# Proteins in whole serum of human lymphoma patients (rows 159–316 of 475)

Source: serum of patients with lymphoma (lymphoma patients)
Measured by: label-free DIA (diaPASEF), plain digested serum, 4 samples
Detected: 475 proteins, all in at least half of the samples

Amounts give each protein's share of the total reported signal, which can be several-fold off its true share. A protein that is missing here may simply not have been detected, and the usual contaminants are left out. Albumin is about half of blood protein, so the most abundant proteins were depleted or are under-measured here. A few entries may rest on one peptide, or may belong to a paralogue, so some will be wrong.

Carboxypeptidase B2 (CPB2): 330 ppm; Immunoglobulin lambda variable 3-21 (IGLV3-21): 330 ppm; Pregnancy zone protein (PZP): 320 ppm, detected in 3 of 4; Phospholipid transfer protein (PLTP): 320 ppm; L-selectin (SELL): 310 ppm; Immunoglobulin heavy variable 2-26 (IGHV2-26): 300 ppm; Thrombospondin-1 (THBS1): 290 ppm; Vitamin K-dependent protein C (PROC): 290 ppm; Coagulation factor XII (F12): 290 ppm; Actin, cytoplasmic 1 (ACTB): 280 ppm; Beta-actin-like protein 2 (ACTBL2): 280 ppm, detected in 3 of 4; Lipopolysaccharide-binding protein (LBP): 280 ppm; Probable ATP-dependent RNA helicase DDX46 (DDX46): 280 ppm, detected in 3 of 4; Vitamin K-dependent protein Z (PROZ): 280 ppm; Complement component C6 (C6): 270 ppm; Immunoglobulin kappa variable 1-16 (IGKV1-16): 270 ppm; Immunoglobulin lambda variable 4-69 (IGLV4-69): 270 ppm; Pigment epithelium-derived factor (SERPINF1): 260 ppm; Immunoglobulin lambda variable 7-46 (IGLV7-46): 260 ppm; Complement C2 (C2): 250 ppm; Complement C1q subcomponent subunit C (C1QC): 250 ppm; Serglycin (SRGN): 240 ppm; Factor VII-activating protease (HABP2): 240 ppm; Coagulation factor X (F10): 240 ppm; A-kinase anchor protein 9 (AKAP9): 240 ppm; SPARC (SPARC): 240 ppm; Complement factor H-related protein 4 (CFHR4): 240 ppm; Actin, cytoplasmic 2 (ACTG1): 230 ppm; Immunoglobulin lambda variable 1-36 (IGLV1-36): 220 ppm; Properdin (CFP): 220 ppm.
Cholinesterase (BCHE): 210 ppm; Immunoglobulin gamma-1 heavy chain (P0DOX5): 210 ppm; Complement factor H-related protein 5 (CFHR5): 200 ppm; Mannan-binding lectin serine protease 1 (MASP1): 200 ppm; Calicin (CCIN): 200 ppm, detected in 3 of 4; Low affinity immunoglobulin gamma Fc region receptor III-B (FCGR3B): 200 ppm; Immunoglobulin heavy variable 1-2 (IGHV1-2): 190 ppm, detected in 3 of 4; Immunoglobulin kappa variable 1-17 (IGKV1-17): 190 ppm; Collectin-11 (COLEC11): 190 ppm; Ficolin-3 (FCN3): 190 ppm; Reversion-inducing cysteine-rich protein with Kazal motifs (RECK): 180 ppm; Cadherin-5 (CDH5): 180 ppm; Coagulation factor XIII B chain (F13B): 170 ppm; Inter-alpha-trypsin inhibitor heavy chain H3 (ITIH3): 170 ppm; Immunoglobulin lambda variable 3-27 (IGLV3-27): 170 ppm; Ubiquitin carboxyl-terminal hydrolase 19 (USP19): 170 ppm, detected in 3 of 4; Extracellular matrix protein 1 (ECM1): 170 ppm; Insulin-like growth factor-binding protein 3 (IGFBP3): 160 ppm; Immunoglobulin heavy variable 1-69 (IGHV1-69): 160 ppm; Coagulation factor V (F5): 160 ppm; Complement component C8 alpha chain (C8A): 160 ppm; C-C motif chemokine 14 (CCL14): 160 ppm; Immunoglobulin heavy variable 3-11 (IGHV3-11): 160 ppm; Cystatin-C (CST3): 160 ppm; Probable non-functional immunoglobulin heavy variable 3-35 (IGHV3-35): 150 ppm; Complement factor D (CFD): 150 ppm; Coagulation factor XIII A chain (F13A1): 150 ppm; Intercellular adhesion molecule 2 (ICAM2): 150 ppm; Sex hormone-binding globulin (SHBG): 140 ppm; Transferrin receptor protein 1 (TFRC): 140 ppm.
Fibrinogen beta chain (FGB): 140 ppm; Endoplasmic reticulum chaperone BiP (HSPA5): 130 ppm; Immunoglobulin heavy variable 3-64D (IGHV3-64D): 130 ppm; von Willebrand factor (VWF): 130 ppm; Macrophage colony-stimulating factor 1 receptor (CSF1R): 130 ppm; Immunoglobulin heavy variable 6-1 (IGHV6-1): 130 ppm; Prenylcysteine oxidase 1 (PCYOX1): 130 ppm; Mannose-binding protein C (MBL2): 130 ppm; Immunoglobulin kappa variable 1-39 (IGKV1-39/IGKV1D-39): 130 ppm; Procollagen C-endopeptidase enhancer 1 (PCOLCE): 130 ppm; Immunoglobulin kappa variable 1-5 (IGKV1-5): 130 ppm; Immunoglobulin delta heavy chain (P0DOX3): 130 ppm; Coagulation factor XI (F11): 120 ppm; C-reactive protein (CRP): 120 ppm, detected in 2 of 4; Interleukin-1 receptor accessory protein (IL1RAP): 120 ppm, detected in 3 of 4; Kallistatin (SERPINA4): 120 ppm; Immunoglobulin kappa variable 6D-21 (IGKV6D-21): 120 ppm; Proteoglycan 4 (PRG4): 120 ppm; Hepatocyte growth factor activator serine protease (HGFAC): 120 ppm; Serum amyloid P-component (APCS): 120 ppm; Dopamine beta-hydroxylase (DBH): 120 ppm; Mannosyl-oligosaccharide 1,2-alpha-mannosidase IA (MAN1A1): 110 ppm; Lysozyme C (LYZ): 110 ppm; Immunoglobulin heavy variable 3-23 (IGHV3-23): 110 ppm; Immunoglobulin heavy variable 3-13 (IGHV3-13): 110 ppm; Neuropilin-1 (NRP1): 110 ppm; Myosin light polypeptide 6 (MYL6): 110 ppm; Polymeric immunoglobulin receptor (PIGR): 110 ppm; Fibrinogen gamma chain (FGG): 110 ppm; Immunoglobulin lambda variable 2-8 (IGLV2-8): 100 ppm, detected in 3 of 4.
Immunoglobulin heavy variable 3-64 (IGHV3-64): 100 ppm, detected in 3 of 4; Angiogenin (ANG): 100 ppm; Plasma serine protease inhibitor (SERPINA5): 100 ppm; Immunoglobulin lambda variable 3-1 (IGLV3-1): 100 ppm; RNA-binding protein 25 (RBM25): 100 ppm, detected in 3 of 4; Insulin-like growth factor 1 (IGF1): 99 ppm; Immunoglobulin kappa variable 1-27 (IGKV1-27): 99 ppm; Vascular cell adhesion protein 1 (VCAM1): 98 ppm; Apolipoprotein(a) (LPA): 97 ppm; Insulin-like growth factor 2 (IGF2): 92 ppm; Adipocyte plasma membrane-associated protein (APMAP): 92 ppm; Hemoglobin subunit delta (HBD): 91 ppm; Metalloproteinase inhibitor 1 (TIMP1): 90 ppm; Complement C1r subcomponent-like protein (C1RL): 90 ppm; Secreted phosphoprotein 24 (SPP2): 90 ppm; Corticosteroid-binding globulin (SERPINA6): 85 ppm; Transmembrane emp24 domain-containing protein 10 (TMED10): 85 ppm, detected in 2 of 4; CD44 antigen (CD44): 84 ppm; Immunoglobulin kappa variable 3D-11 (IGKV3D-11/IGKV3-11): 82 ppm; Immunoglobulin heavy variable 3-30 (IGHV3-30/IGHV3-30-5): 82 ppm; Immunoglobulin lambda variable 5-45 (IGLV5-45): 80 ppm; Histone H2A type 1 (H2AC11/H2AC18/H2AC12/…): 80 ppm; Cysteine-rich secretory protein 3 (CRISP3): 80 ppm; Ficolin-2 (FCN2): 77 ppm; Multimerin-1 (MMRN1): 76 ppm; Matrix Gla protein (MGP): 76 ppm; Transforming growth factor-beta-induced protein ig-h3 (TGFBI): 75 ppm; Matrix metalloproteinase-9 (MMP9): 74 ppm; Fructose-bisphosphate aldolase B (ALDOB): 74 ppm, detected in 3 of 4; Immunoglobulin lambda variable 9-49 (IGLV9-49): 74 ppm.
Immunoglobulin heavy variable 2-70D (IGHV2-70D): 74 ppm, detected in 3 of 4; Immunoglobulin heavy variable 4-30-2 (IGHV4-30-2): 74 ppm, detected in 2 of 4; Immunoglobulin kappa variable 1-12 (IGKV1-12/IGKV1D-12): 74 ppm; Serpin H1 (SERPINH1): 72 ppm; Anion exchange protein 2 (SLC4A2): 71 ppm, detected in 2 of 4; Immunoglobulin heavy variable 4-28 (IGHV4-28): 70 ppm; Biglycan (BGN): 68 ppm; Insulin-like growth factor-binding protein 6 (IGFBP6): 67 ppm; Angiopoietin-related protein 3 (ANGPTL3): 65 ppm; Phosphatidylcholine-sterol acyltransferase (LCAT): 65 ppm; Plexin-D1 (PLXND1): 65 ppm, detected in 3 of 4; Amyloid-beta precursor protein (APP): 64 ppm; IgGFc-binding protein (FCGBP): 64 ppm; Neural cell adhesion molecule L1-like protein (CHL1): 62 ppm; Intercellular adhesion molecule 1 (ICAM1): 62 ppm; Immunoglobulin heavy variable 5-10-1 (IGHV5-10-1): 61 ppm; Cathepsin D (CTSD): 59 ppm; Low affinity immunoglobulin gamma Fc region receptor III-A (FCGR3A): 59 ppm; Oncoprotein-induced transcript 3 protein (OIT3): 59 ppm; Collagen alpha-1(VI) chain (COL6A1): 58 ppm; Cell surface glycoprotein MUC18 (MCAM): 58 ppm; Apolipoprotein C-IV (APOC4): 58 ppm; CD166 antigen (ALCAM): 57 ppm, detected in 3 of 4; Immunoglobulin heavy variable 2-5 (IGHV2-5): 57 ppm; Prosaposin (PSAP): 56 ppm, detected in 3 of 4; Thymosin beta-4 (TMSB4X): 54 ppm; Collagen alpha-2(VI) chain (COL6A2): 53 ppm; Sulfhydryl oxidase 1 (QSOX1): 53 ppm; Attractin (ATRN): 53 ppm; N-acetylglucosamine-1-phosphotransferase subunit gamma (GNPTG): 52 ppm.
Transforming growth factor beta-1 proprotein (TGFB1): 52 ppm, detected in 3 of 4; Neutrophil gelatinase-associated lipocalin (LCN2): 52 ppm, detected in 3 of 4; Galectin-3-binding protein (LGALS3BP): 51 ppm; Latent-transforming growth factor beta-binding protein 1 (LTBP1): 51 ppm; Ribonuclease 4 (RNASE4): 50 ppm; Tubulin beta-2A chain (TUBB2A): 48 ppm; Neutrophil defensin 1 (DEFA1/DEFA3): 48 ppm, detected in 3 of 4; Out at first protein homolog (OAF): 48 ppm.